## Ilf2, Interleukin enhancer-binding factor 2, Mesocricetus auratus

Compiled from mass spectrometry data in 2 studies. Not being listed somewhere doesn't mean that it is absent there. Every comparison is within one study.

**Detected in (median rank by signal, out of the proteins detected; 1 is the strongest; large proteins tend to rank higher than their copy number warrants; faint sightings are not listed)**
- BHK-21 cells [rank 660 of 7000 (1 study)]
- inferior colliculus [rank 1000 of 5000 (1 study)]

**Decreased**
- 4 °C cold exposure vs 37 °C [hamster BHK-21 fibroblast cells]: 1.3x (n=4)